ACSL6 – Long-chain-fatty-acid--CoA ligase 6 in Homo sapiens

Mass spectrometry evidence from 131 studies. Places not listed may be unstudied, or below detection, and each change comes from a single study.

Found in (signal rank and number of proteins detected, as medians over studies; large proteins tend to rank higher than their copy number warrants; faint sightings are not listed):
- skull — rank 160 of 5100 (1 study)
- vertebra — rank 210 of 5700 (1 study)
- pelvis — rank 210 of 5400 (1 study)
- pelvis bone marrow — rank 380 of 5500 (1 study)
- vertebra bone marrow — rank 440 of 5400 (1 study)
- skull bone marrow — rank 610 of 4300 (1 study)
- blood — rank 550 of 3400 (1 study)
- premotor cortex — rank 610 of 3700 (1 study)
- Purkinje cells — rank 610 of 3400 (1 study)
- sperm — rank 570 of 2600 (9 studies, middle half 350 to 620)
- temporal cortex — rank 790 of 4800 (2 studies, 780 to 810)
- prefrontal cortex — rank 850 of 5000 (2 studies, 720 to 970)
- cerebellum — rank 760 of 3700 (5 studies, 350 to 1200)
- infected red blood cells (Plasmodium falciparum with Homo sapiens) — rank 570 of 1900 (1 study)
- white matter — rank 950 of 5200 (2 studies, 400 to 1500)
- occipital cortex — rank 810 of 3800 (1 study)
- brain — rank 920 of 4900 (4 studies, 400 to 1500)
- red blood cells — rank 310 of 550 (1 study)
- retina — rank 870 of 4100 (2 studies, 560 to 1200)
- bone marrow reticulocytes — rank 580 of 1700 (1 study)
- parietal cortex — rank 870 of 3700 (1 study)
- substantia nigra — rank 1000 of 5000 (2 studies, 990 to 1100)
- cerebral cortex — rank 1100 of 5500 (5 studies, 600 to 1400)
- frontal cortex — rank 960 of 3900 (4 studies, 790 to 3400)
- sensorimotor cortex — rank 890 of 3200 (1 study)
- dentate gyrus — rank 1200 of 4900 (1 study)
- testis — rank 1300 of 5700 (1 study)
- hippocampal graft (Homo sapiens with Mus musculus) — rank 1600 of 7600 (1 study)
- hippocampus — rank 1200 of 4100 (2 studies)
- temporal lobe — rank 1200 of 3800 (1 study)
- MKL-1 cells (Homo sapiens with Merkel cell polyomavirus) — rank 1300 of 3900 (1 study)
- middle temporal gyrus — rank 1200 of 3200 (1 study)
- brainstem — rank 1300 of 4000 (1 study)
- cerebellar cortex — rank 830 of 1500 (1 study)
- medulla oblongata — rank 1200 of 2900 (1 study)
- iPSC-derived cortical neurons — rank 1600 of 4600 (1 study)
- amygdala — rank 970 of 1700 (1 study)
- HT-29 cells — rank 2300 of 9400 (2 studies, 1600 to 3100)
- olfactory bulb — rank 1400 of 3000 (2 studies, 1200 to 1600)
- liver — rank 2000 of 5800 (6 studies, 250 to 4100)
- SW1463 cells — rank 2400 of 8600 (1 study)
- motor cortex — rank 1600 of 3000 (1 study)
- WaGa cells (Homo sapiens with Merkel cell polyomavirus) — rank 2000 of 4200 (1 study)
- D283 Med cells — rank 3000 of 9600 (1 study)
- cortical organoids — rank 2300 of 5500 (2 studies, 2100 to 2500)
- pheochromocytoma cells — rank 1900 of 3600 (1 study)
- heart left ventricle — rank 2500 of 5500 (1 study)
- skin tumor — rank 2800 of 6500 (1 study)
- dorsolateral prefrontal cortex — rank 1900 of 2800 (1 study)
- left ventricle — rank 2500 of 5000 (1 study)
- high-grade glioma — rank 2400 of 4600 (1 study)
- myocardium — rank 2800 of 6000 (1 study)
- PeTa cells — rank 2200 of 3700 (1 study)
- urinary bladder — rank 2600 of 4600 (1 study)
- LGG275 astrocytoma cells — rank 2900 of 5300 (1 study)
- bile duct — rank 2700 of 4600 (1 study)
- ovarian tumor — rank 3200 of 6400 (1 study)
- medulloblastoma — rank 3800 of 8200 (1 study)
- medulloblastoma tumor — rank 3800 of 8300 (1 study)
- differentiated neural progenitor cells — rank 3300 of 5900 (1 study)
- Jurkat cells — rank 3800 of 7600 (6 studies, 2900 to 6000)
- midbrain organoids — rank 3600 of 6300 (1 study)
- right atrium — rank 3300 of 5300 (1 study)
- left atrium — rank 3300 of 5300 (1 study)
- kidney — rank 3700 of 6400 (1 study)
- iPSC-derived neurons — rank 4100 of 7600 (2 studies, 3500 to 4700)
- induced pluripotent stem cells — rank 4200 of 7800 (1 study)
- adrenal gland — rank 4000 of 6300 (1 study)
- T-ALL cells — rank 4500 of 7500 (1 study)
- jejunal enterocytes — rank 4100 of 6200 (1 study)
- HEK293 cells — rank 5300 of 10000 (2 studies, 3400 to 7200)
- iPSC-derived midbrain dopaminergic neurons — rank 4400 of 6800 (2 studies)
- colorectal cancer organoids — rank 4200 of 6200 (1 study)
- iPSC-derived dopaminergic neurons — rank 5100 of 8800 (1 study)
- COR-L24 cells — rank 5000 of 8500 (1 study)
- SH-SY5Y cells — rank 5400 of 9500 (2 studies, 5000 to 5700)
- TT cells — rank 5000 of 8100 (1 study)
- Merkel cell carcinoma xenograft tumor (Homo sapiens with Mus musculus) — rank 5800 of 11000 (1 study)
- HFFF-TERT fibroblasts (Homo sapiens with Human betaherpesvirus 5) — rank 5400 of 7800 (1 study)
- trophectoderm-like cells — rank 5800 of 8600 (1 study)
- HEK293T cells — rank 6000 of 9000 (2 studies, 5400 to 6600)
- NCI-H660 cells — rank 6400 of 9500 (1 study)
- LS180 cells — rank 7500 of 11000 (1 study)

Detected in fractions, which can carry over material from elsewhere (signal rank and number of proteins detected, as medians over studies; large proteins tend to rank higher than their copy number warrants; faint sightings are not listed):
- retinal pigment epithelium, mitochondria-enriched fraction — rank 110 of 4100 (1 study)
- angular gyrus, sarkosyl-insoluble fraction — rank 260 of 7500 (1 study)
- angular gyrus, Sarkosyl-soluble fraction — rank 230 of 4000 (1 study)
- spinal cord, synaptoneurosomes — rank 480 of 5500 (1 study)
- retina, RIPA buffer extract — rank 460 of 4600 (1 study)
- middle frontal gyrus, membranes — rank 300 of 1700 (1 study)
- red blood cells, membranes — rank 240 of 1100 (1 study)
- cerebral cortex, synaptoneurosomes — rank 650 of 5400 (1 study)
- cerebral cortex, insoluble fraction — rank 320 of 1200 (1 study)
- brain white matter, myelin — rank 1200 of 4600 (1 study)
- cerebral cortex, microvessels — rank 1700 of 6100 (1 study)

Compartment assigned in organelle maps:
- mitochondrion — liver

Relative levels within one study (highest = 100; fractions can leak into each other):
- SUM149PT cells 100, HCC1419 cells 90, HCC1143 cells 72, T47D cells 66, down to CAL-51 cells 41
- bone marrow reticulocytes 100, reticulocytes 5, red blood cells 4
- fractions of HEK293T cells: REEP5-positive ER membrane vesicles 100, microsomes 15, whole 8

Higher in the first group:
- bone marrow (immature) reticulocytes vs circulating reticulocytes — human bone marrow reticulocytes vs human circulating reticulocytes isolated from peripheral blood — 21x (n=4)
- day 70 vs day 0 of differentiation — human cerebral organoids derived from stem cells — 2x (n=4)
- day 120 vs day 0 of differentiation — human cerebral organoids derived from stem cells — 2.2x (n=4)
- cortical organoids (IDMA medium) vs undifferentiated iPSCs — 10-week cortical organoids differentiated from human induced pluripotent stem cells vs human induced pluripotent stem cells (UCLiOO017-A-1 line) — quantified only in IDMA organoid (n=3)
- cortical organoids (BrainPhys medium) vs undifferentiated iPSCs — 10-week cortical organoids differentiated from human induced pluripotent stem cells vs human induced pluripotent stem cells (UCLiOO017-A-1 line) — quantified only in BrainPhys organoid (n=3)
- orthochromatic stage vs polychromatophilic stage — FACS-sorted erythroid cells from in vitro differentiation of human CD34+ hematopoietic stem and progenitor cells — 1.9x (n=4)
- ATP5F1B knockout vs wild type — human HEK293 cells — quantified only in ATP5F1B KO (n=3)
- chronic heat stress 39 °C for 4 days vs 37 °C, Hsp90β knockout — human HEK293T cells — 1.6x (n=3)
- FOXRED1 knockout vs wild type — human HEK293T cells — 2.5x (n=3)
- Ngn2-induced neurons (18 days) vs hiPSCs — human hiPSC-derived Ngn2-induced neurons vs human hiPSCs — 19x (n=2)
- day 10 of neuronal differentiation vs undifferentiated iPSCs — human KOLF2.1J iPSCs differentiated into neurons in culture — 1200x (n=5)
- day 14 of neuronal differentiation vs undifferentiated iPSCs — human KOLF2.1J iPSCs differentiated into neurons in culture — 3800x (n=5)
- day 21 of neuronal differentiation vs undifferentiated iPSCs — human KOLF2.1J iPSCs differentiated into neurons in culture — 7500x (n=5)
- day 28 of neuronal differentiation vs undifferentiated iPSCs — human KOLF2.1J iPSCs differentiated into neurons in culture — 12000x (n=5)
- hepatocellular carcinoma vs intrahepatic cholangiocarcinoma on normal liver — fresh-frozen tumour tissue from patients with liver or bile duct cancers — 8.3x (n=6)
- day 3 vs day 0 of neuronal induction, 2D culture — human ReNcell neural stem cells differentiated into neurons — 5.1x (n=2)
- day 8 vs day 0 of neuronal induction, 2D culture — human ReNcell neural stem cells differentiated into neurons — 11x (n=2)
- day 18 vs day 0 of neuronal induction, 2D culture — human ReNcell neural stem cells differentiated into neurons — 15x (n=2)
- day 3 vs day 0 of neuronal induction, 3D culture — human ReNcell neural stem cells differentiated into neurons — 6x (n=2); this study has 2 more such comparisons
- 2% DMSO vs N2B27 medium without DMSO — human naive pluripotent stem cells differentiated in 2D culture toward trophectoderm — 1.7x
- TA shRNA knockdown vs no knockdown, both with doxycycline for 9 days — human WaGa Merkel cell carcinoma cells — 3.4x (n=3)
- TA shRNA knockdown vs wild type (10 days) — human WaGa Merkel cell carcinoma cells — 1.9x (n=3)

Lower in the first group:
- development group (neonates and infants) vs children and adults — brain microvessels isolated from post-mortem human cortex — 3.7x (n=10)
- polychromatophilic stage vs late basophilic stage — FACS-sorted erythroid cells from in vitro differentiation of human CD34+ hematopoietic stem and progenitor cells — 1.9x (n=4)
- cerebral amyloid angiopathy vs non-demented controls (Braak 0-3) — frontal cortex tissue homogenates from human donors — 1.7x (n=5)
- MLN4924 (2 µM, 24 h) vs DMSO — human HEK293T cells — 1.8x (n=3)
- day 7 of neuronal induction vs undifferentiated iPSCs — human iPSC-derived cells carrying doxycycline-inducible NGN2, cultured feeder-free — 2.5x (n=3)
- 48 h after enzymatic dissociation vs undissociated monolayer — human induced pluripotent stem cell-derived retinal pigment epithelium monolayers — 1.6x (n=3)
- rosiglitazone vs DMSO (4 days) — in vitro differentiated human SGBS adipocytes — 2.2x (n=4)
- 10 µM TBBPA vs DMSO (4 days) — in vitro differentiated human SGBS adipocytes — 2.3x (n=4)
- 10 µM TBBPS vs DMSO (4 days) — in vitro differentiated human SGBS adipocytes — 2.1x (n=4)
- 10 µM TCBPA vs DMSO (4 days) — in vitro differentiated human SGBS adipocytes — 2.3x (n=4); this study has 6 more such comparisons
- TBXT-inhibiting DARPin D4 vs control DARPin E3_5, both with non-targeting sgRNA — human UM-Chor1 chordoma cells expressing Cas9 — 2.9x (n=3)
- TBXT-inhibiting DARPin D4 vs control DARPin E3_5, both with IGFBP3 knockout — human UM-Chor1 chordoma cells expressing Cas9 — 3.2x (n=3)
- reconditioning with whole blood vs decellularized — tissue-engineered human veins — 1.8x (n=15)

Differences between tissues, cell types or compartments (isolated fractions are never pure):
- density fraction 4 (endo-lysosomal-enriched EVs) vs fraction 1 (plasma membrane-enriched EVs) — extracellular vesicles isolated by density gradient from postmortem brain tissue of individuals with Alzheimer's disease — 2.4x higher (n=8)
- density fraction 7 (mitochondria-enriched EVs) vs fraction 4 (endo-lysosomal-enriched EVs) — extracellular vesicles isolated by density gradient from postmortem brain tissue of individuals with Alzheimer's disease — 2x higher (n=8)
- density fraction 8 vs fraction 1 — extracellular vesicles isolated by density gradient from postmortem brain tissue of individuals with Alzheimer's disease — 6.4x higher (n=5)
- membrane/organelle fraction vs cytosol, resting cells — Homo sapiens CD4+ T cells — 3.3x higher (n=3)
- isolated cerebral vessels vs bulk cortical tissue — cortical brain tissue of healthy adult humans — 2.6x lower (n=4)
- blood vessels vs alveoli — laser-microdissected formalin-fixed paraffin-embedded lung sections from people with idiopathic pulmonary fibrosis — 2.7x higher (n=3)
- white matter vs cortex in control brain — laser-microdissected formalin-fixed post-mortem human brain tissue — 3.7x lower (n=3)

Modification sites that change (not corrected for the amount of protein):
- T289 and/or S298 phosphorylation (Q9UKU0): USP7 inhibitor (2 h) vs untreated — human retinal pigment epithelial cells — 1.3x lower (n=3)
- T289 and/or S298 phosphorylation (Q9UKU0): okadaic acid vs untreated — human retinal pigment epithelial cells — 1.4x lower (n=3)